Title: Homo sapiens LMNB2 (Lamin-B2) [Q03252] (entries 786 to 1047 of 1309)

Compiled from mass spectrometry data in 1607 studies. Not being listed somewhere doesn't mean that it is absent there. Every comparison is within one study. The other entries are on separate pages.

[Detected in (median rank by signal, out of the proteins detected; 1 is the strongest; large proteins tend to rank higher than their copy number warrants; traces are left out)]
  SUP-T1 cells — rank 820 of 2700 (2 studies, 670 to 980)
  adrenal medulla — rank 780 of 2400 (1 study)
  endometrial stromal cells — rank 570 of 1300 (1 study)
  carotid artery — rank 740 of 2200 (1 study)
  T47D cells — rank 1000 of 4300 (8 studies, middle half 760 to 1600)
  HepaRG cells — rank 760 of 2200 (1 study)
  carotid atherosclerotic plaque — rank 890 of 3000 (2 studies, 540 to 1200)
  IMR-32 cells — rank 910 of 3200 (1 study)
  type 1 skeletal muscle fibers — rank 710 of 1900 (1 study)
  femoral artery — rank 990 of 3600 (1 study)
  MCF7-TR cells — rank 590 of 1300 (1 study)
  prostate tumor xenograft — rank 640 of 1500 (1 study)
  H1792 cells — rank 890 of 2900 (1 study)
  HGEK-16 gingival keratinocytes (Homo sapiens with Aggregatibacter aphrophilus with Aggregatibacter actinomycetemcomitans) — rank 960 of 3300 (1 study)
  amygdala — rank 690 of 1700 (1 study)
  parietal cortex — rank 1000 of 3700 (1 study)
  Expi293F cells — rank 970 of 3400 (1 study)
  imBMEP-A cells — rank 1000 of 3500 (1 study)
  induced hepatocytes — rank 1300 of 5900 (1 study)
  endometrium — rank 1100 of 4000 (1 study)
  cultured breast cell line — rank 1400 of 6900 (1 study)
  SCC61 cells — rank 990 of 3300 (1 study)
  C1R cells — rank 820 of 2200 (1 study)
  intestine — rank 840 of 2400 (2 studies, 280 to 1400)
  bile — rank 780 of 2000 (2 studies, 480 to 1100)
  chorionic villus — rank 450 of 680 (1 study)
  amnion — rank 800 of 2100 (1 study)
  skin organoid epidermis — rank 1500 of 7100 (1 study)
  SUIT-2.028 cells — rank 740 of 1700 (1 study)
  organotypic epidermis — rank 1500 of 6700 (1 study)
  tear fluid — rank 1000 of 3200 (2 studies, 710 to 1300)
  BT12 cells — rank 860 of 2400 (1 study)
  bone marrow mesenchymal progenitor cells — rank 1000 of 3500 (1 study)
  H4 neuroglioma cells — rank 1100 of 3500 (1 study)
  SiHa cells — rank 680 of 1400 (1 study)
  mature monocyte-derived dendritic cells — rank 1100 of 3800 (1 study)
  HCC38 cells — rank 560 of 960 (1 study)
  UMRC-2 cells — rank 900 of 2400 (1 study)
  SU-DIPGXIII cells — rank 940 of 2600 (1 study)
  white matter — rank 820 of 2000 (6 studies, 300 to 1400)
  jejunal enteroids — rank 1500 of 6700 (1 study)
  mature monocyte-derived dendritic cells (Homo sapiens with human herpesvirus 1) — rank 1100 of 3800 (1 study)
  NCI-H1650 cells — rank 1100 of 3300 (1 study)
  MUTZ-3 cells — rank 1200 of 4200 (1 study)
  medulla oblongata — rank 1000 of 2900 (1 study)
  nucleus pulposus — rank 550 of 830 (1 study)
  gingiva — rank 730 of 1400 (1 study)
  monocyte-derived mature dendritic cells (Homo sapiens with Human alphaherpesvirus 1) — rank 1200 of 3900 (1 study)
  monocyte-derived mature dendritic cells (Homo sapiens with Human alphaherpesvirus 2) — rank 1200 of 3900 (1 study)
  monocyte-derived mature dendritic cells — rank 1200 of 3900 (1 study)
  circulating osteoprogenitor cells — rank 1000 of 2900 (1 study)
  temporal lobe — rank 1200 of 3800 (1 study)
  JHOC-5 cells — rank 1600 of 6900 (2 studies, 1600 to 1700)
  sputum — rank 1000 of 2600 (1 study)
  occipital artery — rank 1300 of 4200 (1 study)
  cardiac microtissue — rank 1200 of 3300 (1 study)
  JSQ-3 cells — rank 1200 of 3300 (1 study)
  SCC-25 cells — rank 1200 of 3300 (1 study)
  HGEK-16 gingival keratinocytes — rank 1100 of 3100 (1 study)
  monocyte-derived macrophages — rank 1300 of 3900 (10 studies, middle half 720 to 1400)
  ocular surface — rank 820 of 1600 (1 study)
  HEK293A cells — rank 1400 of 4400 (1 study)
  jejunal mucosa — rank 1600 of 6400 (1 study)
  small intestine epithelium — rank 610 of 890 (1 study)
  Ramos cells — rank 1500 of 5500 (4 studies, 820 to 4800)
  OMM2.5 cells — rank 1200 of 3400 (1 study)
  sperm — rank 1700 of 6800 (2 studies, 1300 to 2200)
  monocyte-derived dendritic cells — rank 970 of 2100 (1 study)
  HCC1937 cells — rank 1400 of 4100 (1 study)
  WM-266-4 cells — rank 1100 of 2500 (1 study)
  menstrual blood-derived mesenchymal stem cells — rank 770 of 1300 (1 study)
  iPSC-derived neural stem cells (Homo sapiens with Dengue virus) — rank 830 of 1500 (1 study)
  macrophages — rank 1300 of 3600 (2 studies, 1200 to 1500)
  iPSC-derived neural stem cells — rank 860 of 1500 (1 study)
  iPSC-derived neural stem cells (Homo sapiens with Zika virus) — rank 860 of 1500 (1 study)
  MDA-MB-415 cells — rank 1500 of 4000 (1 study)
  anus — rank 1200 of 2600 (1 study)
  Huh7 cells (Homo sapiens with Poliovirus) — rank 980 of 1800 (1 study)
  jejunal enterocytes — rank 1800 of 6200 (1 study)
  RERF-LC-KJ cells — rank 1400 of 3300 (1 study)
  infrarenal aorta — rank 1200 of 2300 (1 study)
  pancreatic ductal adenocarcinoma cells — rank 920 of 1400 (1 study)
  temporal artery — rank 1600 of 4200 (1 study)
  Huh7 cells (Homo sapiens with Dengue virus) — rank 1000 of 1800 (1 study)
  Huh-7 Lunet cells — rank 1300 of 2700 (1 study)
  LM3 cells — rank 1800 of 5300 (1 study)
  surgical drain fluid — rank 1000 of 1700 (1 study)
  H1944 cells — rank 1300 of 2700 (1 study)
  NT2-D1 cells — rank 1800 of 4800 (1 study)
  Huh7 cells (Homo sapiens with Zika virus) — rank 1100 of 1800 (1 study)
  H292 cells — rank 1100 of 1700 (1 study)
  hepatocytes — rank 1900 of 4300 (6 studies, 1100 to 2300)
  NUGC-4 cells — rank 1500 of 2300 (1 study)
  primary hepatocytes — rank 2300 of 5400 (2 studies, 2100 to 2600)
  differentiated neural progenitor cells — rank 2500 of 5900 (1 study)
  HFE145 cells — rank 1600 of 2400 (1 study)
  2-cell embryo — rank 2700 of 6100 (1 study)
  blastocyst — rank 2700 of 5800 (1 study)
  HFF cells infected with parasites (Toxoplasma gondii with Homo sapiens) — rank 2400 of 4000 (1 study)
  hepatocyte spheroids — rank 2100 of 3100 (1 study)
  HMEC-1 cells — rank 2300 of 3300 (1 study)
  mammary epithelial and breast cancer cell lines — rank 2700 of 4300 (1 study)
  lymphoma cell lines — rank 4200 of 9100 (1 study)

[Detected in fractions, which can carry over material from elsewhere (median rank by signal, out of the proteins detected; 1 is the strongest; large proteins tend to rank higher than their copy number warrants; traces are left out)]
  engineered vascular tissue, ECM-enriched extract (guanidine) — rank 13 of 7800 (1 study)
  NCI-H358 tumoroids, extracellular matrix extract — rank 9 of 2500 (1 study)
  retina, RIPA buffer extract — rank 25 of 4600 (1 study)
  foreskin fibroblasts, nucleus — rank 34 of 4500 (1 study)
  hippocampus, lysis buffer extract — rank 40 of 4300 (1 study)
  NCI-H358 cells in decellularized lung scaffold, extracellular matrix extract (Homo sapiens with Rattus norvegicus) — rank 40 of 3000 (1 study)
  fetal cortex cerebroids, soluble ECM fraction — rank 40 of 2800 (1 study)
  HEK293 cells, chromatin — rank 57 of 4500 (1 study)
  RPE-1 cells, cell-derived extracellular matrix — rank 32 of 1200 (1 study)
  fibroblasts, nucleus — rank 78 of 6600 (1 study)
  fibroblasts, nucleus (Homo sapiens with Murine respirovirus) — rank 80 of 6600 (1 study)
  MDA-MB-231 cells, mitochondria — rank 49 of 2100 (1 study)
  RPE1 cells, chromatin — rank 79 of 4600 (1 study)
  HCT116 cells, nucleus — rank 72 of 3500 (3 studies, 32 to 220)
  HCT116 cells, membranes — rank 60 of 2400 (1 study)
  IMR-90 cells, insoluble fraction — rank 110 of 7300 (1 study)
  cerebral cortex, microvessels — rank 100 of 6100 (1 study)
  keratinocytes, integrin adhesion complexes — rank 50 of 1500 (1 study)
  pancreatic cancer cell lines, nucleus — rank 70 of 2800 (1 study)
  KBM-7 cells, chromatin — rank 77 of 3200 (1 study)
  MDA-MB-231 cells, nucleus — rank 95 of 4600 (1 study)
  T47D cells, mitochondria — rank 69 of 2100 (1 study)
  glioblastoma cells, mitochondria-associated membranes — rank 140 of 7500 (1 study)
  lung fibroblasts, extracellular matrix — rank 50 of 850 (1 study)
  retina, lysis buffer extract — rank 130 of 4400 (1 study)
  Huh7 cells, nucleus — rank 120 of 4200 (1 study)
  HEK293F cells, nucleus — rank 140 of 5100 (1 study)
  kidney organoids, extracellular matrix — rank 120 of 3500 (1 study)
  BEAS-2B cells, nucleus — rank 130 of 3600 (1 study)
  coronary artery endothelial cells, nucleus — rank 77 of 1200 (1 study)
  aortic valve, core matrisome extract — rank 64 of 740 (1 study)
  HEK293T cells, REEP5-positive ER membrane vesicles — rank 150 of 3700 (1 study)
  ovary, extracellular matrix-enriched fraction — rank 37 of 220 (1 study)
  iPSC-derived cardiac fibroblast matrix, decellularized extracellular matrix — rank 200 of 5700 (1 study)
  skin, soluble ECM extract — rank 71 of 700 (1 study)
  colorectal cancer cell lines, culture medium — rank 170 of 4100 (1 study)
  kidney organoids, cellular fraction — rank 180 of 4100 (1 study)
  brain microvessels, microvessels — rank 110 of 1600 (1 study)
  breast, extracellular matrix — rank 66 of 540 (1 study)
  kidney tubulointerstitium, extracellular matrix-enriched fraction — rank 120 of 1500 (1 study)
  HEK293T cells, microsomes — rank 240 of 6400 (1 study)
  KM12L4a cells, culture medium — rank 160 of 2700 (1 study)
  MCF-12F cells, mitochondria — rank 140 of 2100 (1 study)
  pancreatic cancer cell lines, culture medium — rank 210 of 4100 (1 study)
  iPSC-derived astrocytes, culture medium — rank 190 of 3100 (1 study)
  U2OS cells, nucleus — rank 160 of 2300 (2 studies, 87 to 240)
  U2OS cells, chromatin — rank 200 of 3600 (2 studies, 46 to 360)
  lung cancer cell lines, culture medium — rank 230 of 4100 (1 study)
  placenta, extracellular matrix — rank 120 of 1100 (1 study)
  U2OS cells, microtubule-enriched residue — rank 200 of 2800 (1 study)
  glomerulus, extracellular matrix-enriched fraction — rank 120 of 1100 (1 study)
  MIA PaCa-2 cells, membranes — rank 190 of 2300 (1 study)
  kidney tubulointerstitium, cellular fraction — rank 180 of 2000 (1 study)
  SU-DHL-5 cells, chromatin — rank 240 of 3400 (1 study)
  HEK293 cells, Sarkosyl-soluble fraction — rank 240 of 3300 (1 study)
  HL-60 cells, nucleus — rank 170 of 1600 (2 studies, 36 to 300)
  liver, mitochondria — rank 100 of 480 (1 study)
  frontal cortex, extracellular matrix — rank 140 of 900 (1 study)
  engineered vascular tissue, soluble extract — rank 420 of 8100 (1 study)
  cancer-associated fibroblasts, culture medium — rank 300 of 4100 (1 study)
  hippocampus, RIPA buffer extract — rank 310 of 4200 (1 study)
  MCF7 cells, nucleus — rank 150 of 980 (1 study)
  glomerulus, cellular fraction — rank 240 of 2300 (1 study)
  aorta, heparin cation exchange peak — rank 230 of 1900 (1 study)
  PNT2 cells, membranes — rank 310 of 3000 (1 study)
  fetal cortex cerebroids, cellular CHAPS-soluble fraction — rank 290 of 2700 (1 study)
  pancreatic cancer cells, culture medium — rank 210 of 1300 (1 study)
  liver, RIPA-insoluble fraction — rank 230 of 1600 (1 study)
  H1299 cells, nuclear inclusions — rank 340 of 3300 (1 study)
  HNSCC cell lines, culture medium — rank 320 of 3000 (1 study)
  BxPC-3 cells, culture medium — rank 300 of 2600 (1 study)
  circulating angiogenic cells, culture medium — rank 200 of 1100 (1 study)
  HEK293T cells, lysosomes — rank 310 of 2700 (1 study)
  naive pluripotent stem cells, chromatin — rank 450 of 5600 (1 study)
  1411H cells, culture medium — rank 190 of 990 (1 study)
  dermal fibroblasts, extracellular matrix — rank 220 of 1400 (1 study)
  LS1034 cells, culture medium — rank 460 of 5700 (1 study)
  HEK293T cells, polyG inclusions — rank 140 of 520 (1 study)
  adipocytes, culture medium — rank 240 of 1600 (1 study)
  HS-5 cells, culture medium — rank 270 of 1900 (1 study)
  brain microvascular endothelial cells, extracellular vesicles — rank 290 of 2200 (2 studies, 260 to 320)
  NCI-H2081 cells, culture medium — rank 240 of 1400 (1 study)
  angular gyrus, sarkosyl-insoluble fraction — rank 550 of 7500 (1 study)
  lung, soluble fraction — rank 300 of 2300 (1 study)
  glioblastoma cells, culture medium — rank 310 of 2300 (2 studies, 250 to 370)
  SH-SY5Y cells, cell surface — rank 310 of 2300 (1 study)
  KE-37 cells, centrosomes — rank 360 of 3000 (1 study)
  dental pulp stem cells, culture medium — rank 320 of 2300 (1 study)
  HCT116 cells, mitochondria — rank 210 of 1000 (1 study)
  nasal epithelial cells, mucus — rank 420 of 4000 (1 study)
  bronchial epithelial cells, mucus — rank 420 of 4000 (1 study)
  MIA PaCa-2 cells, culture medium — rank 350 of 2600 (2 studies, 330 to 380)
  PANC-1 cells, culture medium — rank 370 of 2800 (1 study)
  omentum, extracellular matrix — rank 190 of 730 (1 study)
  aorta, anion exchange early peak — rank 250 of 1200 (1 study)
  stomach, ultrafiltrate below 10 kDa — rank 300 of 1700 (1 study)
  aorta, anion exchange late peak — rank 300 of 1700 (1 study)
  HEK293 cells, nucleoplasm — rank 450 of 3700 (2 studies, 78 to 810)
  trophectoderm stem cells, nanovesicles — rank 330 of 2100 (1 study)
  NCCIT cells, membranes — rank 440 of 3400 (1 study)
  3D bone model, culture medium — rank 360 of 2300 (1 study)
  ASC52telo cells, extracellular vesicles — rank 470 of 3700 (1 study)
  myeloma plasma cells, cell surface — rank 350 of 2000 (1 study)
  K562 cells, lysosomes — rank 490 of 3700 (1 study)
  breast cancer bone metastatic cells, Dact1 condensates — rank 260 of 1100 (1 study)
  SH-SY5Y cells, extracellular neuromelanin-like granules — rank 360 of 1900 (1 study)
  A549 cells, nucleus — rank 330 of 1500 (1 study)
  Caco-2 cells, culture medium — rank 390 of 2200 (1 study)
  K562 cells, NP-40-soluble fraction — rank 620 of 5400 (1 study)
  fibroblasts, mitochondria — rank 420 of 2300 (1 study)
  HCC4018 cells, culture medium — rank 340 of 1500 (1 study)
  bone marrow mesenchymal stromal cells, culture medium — rank 390 of 1900 (1 study)
  HCT116 cells, culture medium — rank 450 of 2400 (2 studies, 340 to 550)
  HBEC34-KT cells, culture medium — rank 340 of 1400 (1 study)
  Huh7 cells, culture medium — rank 350 of 1400 (1 study)
  HaCaT cells, culture medium — rank 340 of 1300 (1 study)
  aorta, whole extract — rank 420 of 2000 (1 study)
  fetal cortex cerebroids, insoluble extracellular matrix fraction — rank 480 of 2500 (1 study)
  induced pluripotent stem cells, culture medium — rank 380 of 1600 (1 study)
  pancreatic cancer stem cells, culture medium — rank 360 of 1400 (1 study)
  NGP cells, plasma membrane — rank 740 of 5500 (1 study)
  BLaER1 cells, chromatin — rank 690 of 4800 (1 study)
  brain microvascular endothelial cells, culture medium — rank 410 of 1700 (1 study)
  rhabdomyosarcoma cells, membranes — rank 680 of 4500 (1 study)
  P493-6 cells, membranes — rank 540 of 2700 (1 study)
  K562 cells, lysosomal insoluble fraction — rank 620 of 3600 (1 study)
  plasma cells, cell surface — rank 610 of 3500 (1 study)
  HL-60 cells, SMA-resistant membranes — rank 380 of 1400 (1 study)
  fibroblasts, organelles — rank 850 of 6700 (1 study)
  SUIT-2 cells, culture medium — rank 450 of 1900 (1 study)
  RPE1 cells, DNA-protein cross-links — rank 490 of 2200 (1 study)
  SHEP21N cells, membranes — rank 640 of 3200 (1 study)
  COLO 205 cells, culture medium — rank 540 of 2200 (1 study)
  MDA-MB-231 cells, culture medium — rank 600 of 2700 (3 studies, 330 to 680)
  BV-173 cells, cell surface — rank 580 of 2500 (1 study)
  A549 cells, late endosomes (Homo sapiens with Influenza A virus) — rank 1000 of 7200 (1 study)
  SK-BR-3 cells, membranes — rank 590 of 2500 (1 study)
  KG-1a cells, SMA-resistant membranes — rank 620 of 2700 (1 study)
  HEK293 cells, soluble fraction — rank 810 of 4300 (1 study)
  pancreatic ductal adenocarcinoma cells, secretome — rank 690 of 3100 (1 study)
  liver, low-speed pellet — rank 750 of 3600 (1 study)
  iPSC-derived cortical neurons, insoluble fraction — rank 710 of 3200 (1 study)
  myotubes, culture medium — rank 640 of 2500 (1 study)
  white matter, extracellular vesicles — rank 790 of 3500 (1 study)
  liver, RIPA-soluble fraction — rank 640 of 2200 (1 study)
  fibroblasts, organelles (Homo sapiens with Murine respirovirus) — rank 1100 of 6700 (1 study)
  HUVEC, culture medium — rank 760 of 3100 (1 study)
  LoVo cells, culture medium — rank 630 of 2100 (1 study)
  HEK293 cells, exported nanoparticle-condensate complexes — rank 690 of 2500 (1 study)
  HEK293 cells, mitochondria — rank 1100 of 6900 (3 studies, 430 to 1300)
  Jurkat cells, extracellular vesicles — rank 940 of 4600 (1 study)
  SW480 cells, culture medium — rank 880 of 3700 (2 studies, 570 to 1200)
  angular gyrus, Sarkosyl-soluble fraction — rank 940 of 4000 (1 study)
  pancreatic cancer cell lines, cell surface — rank 880 of 3600 (1 study)
  NLF cells, plasma membrane — rank 1000 of 4300 (1 study)
  spinal cord, synaptoneurosomes — rank 1100 of 5500 (1 study)
  fibroblasts, cytosol — rank 1200 of 6100 (1 study)
  HEK293F cells, microsomes — rank 970 of 3500 (1 study)
  iPSC-derived motor neurons, synaptosomes — rank 980 of 3300 (1 study)